Title: Sus scrofa Aldehyde dehydrogenase family 3 member A2 (ALDH3A2)

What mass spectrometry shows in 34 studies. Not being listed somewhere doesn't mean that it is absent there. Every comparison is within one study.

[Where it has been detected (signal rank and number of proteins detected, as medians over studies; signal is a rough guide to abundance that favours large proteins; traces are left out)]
- anterior pituitary cells; #110 of 6400 (1 study)
- left ventricle; #190 of 5000 (1 study)
- granulosa cells; #180 of 3700 (2 studies, 65 to 300)
- right ventricle; #250 of 5000 (1 study)
- left atrium; #300 of 5200 (1 study)
- pituitary gland; #340 of 6400 (1 study)
- proximal colon; #290 of 3500 (1 study)
- cecum; #300 of 3500 (1 study)
- right atrium; #390 of 5200 (1 study)
- heart left ventricle; #280 of 2400 (2 studies, 250 to 310)
- jejunum; #340 of 3500 (1 study)
- pancreatic ductal organoids; #560 of 8300 (1 study)
- bladder urothelium; #150 of 490 (1 study)
- liver; #420 of 3700 (2 studies, 240 to 600)
- stomach pylorus; #440 of 3000 (1 study)
- ileum; #470 of 3300 (1 study)
- distal colon; #470 of 3200 (1 study)
- duodenum; #500 of 3500 (1 study)
- pancreas; #710 of 6500 (2 studies, 370 to 1100)
- jejunum; #320 of 1300 (1 study)
- heart; #340 of 1400 (1 study)
- endometrium; #660 of 5100 (1 study)
- lung; #660 of 4600 (1 study)
- kidney; #560 of 3300 (1 study)
- stomach fundus; #510 of 2400 (1 study)
- vocal fold; #420 of 1600 (1 study)
- heart; #550 of 2400 (1 study)
- jejunum (Sus scrofa domesticus with Porcine epidemic diarrhea virus); #460 of 1300 (1 study)
- longissimus dorsi muscle; #940 of 5100 (1 study)
- caudate nucleus; #950 of 5100 (1 study)
- small intestine submucosa; #500 of 1300 (1 study)
- lung lower lobe; #800 of 3200 (1 study)
- lung; #930 of 4200 (2 studies, 840 to 1000)
- breast; #690 of 2200 (1 study)
- lung upper lobe; #810 of 2900 (1 study)
- airway leukocytes; #750 of 2400 (1 study)
- artery; #700 of 2100 (1 study)
- IPEC-J2 cells; #760 of 2000 (1 study)
- cerebral cortex; #1200 of 4600 (1 study)
- glomerulus; #710 of 1400 (1 study)
- skeletal muscle; #1100 of 3000 (1 study)
- fermented sausage (Sus scrofa with Lactococcus lactis); #980 of 1900 (1 study)
- IPEC-J2 cells (Sus scrofa with Salmonella enterica); #1000 of 2100 (1 study)

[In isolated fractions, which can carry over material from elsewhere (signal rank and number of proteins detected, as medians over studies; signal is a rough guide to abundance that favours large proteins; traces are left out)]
- liver, microsomes; #84 of 1800 (1 study)
- liver, microsomes; #220 of 1600 (1 study)
- breast, decellularized extracellular matrix; #310 of 1300 (1 study)
- gastric parietal cells, stimulation-associated vesicles; #490 of 2400 (1 study)
- gastric parietal cells, tubulovesicles; #590 of 2400 (1 study)
- artery, decellularized extracellular matrix; #690 of 2400 (1 study)

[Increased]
- longissimus dorsi muscle of large-body Lijiang pigs | 6 months vs 0 months old, large-body Lijiang pigs | 1.8-fold (n=3)

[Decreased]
- jejunum of 7-day-old piglets | PEDV infection vs uninfected control | 1.6-fold (n=7)